**Neurospora crassa Coatomer subunit delta (NCU00493) [Q7RWT5]**

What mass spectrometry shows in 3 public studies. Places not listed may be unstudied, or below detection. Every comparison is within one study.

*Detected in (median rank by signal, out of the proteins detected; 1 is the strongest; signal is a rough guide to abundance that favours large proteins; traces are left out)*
mycelium | rank 360 of 3600 (1 study)
conidia | rank 410 of 3600 (1 study)
cultured cells | rank 660 of 3200 (2 studies, 590 to 720)